== Staphylococcus aureus SAUSA300_0931 (DUF2187 domain-containing protein) ==

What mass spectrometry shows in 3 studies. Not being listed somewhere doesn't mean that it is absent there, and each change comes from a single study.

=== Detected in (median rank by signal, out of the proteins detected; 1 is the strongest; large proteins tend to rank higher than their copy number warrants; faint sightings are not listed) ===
• cultured cells; #800 of 1500 (3 studies, 100 to 990)

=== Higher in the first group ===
• Staphylococcus aureus JE2 (MRSA) cultures grown on agar | growth in milk vs growth on bovine serum | 3.1-fold (n=5)

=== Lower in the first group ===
• Staphylococcus aureus JE2 (MRSA) cultures grown on agar | growth on bovine serum vs growth on BHI | 9.3-fold (n=5)
• Staphylococcus aureus JE2 (MRSA) cultures grown on agar | growth in milk vs growth on BHI | 2.8-fold (n=5)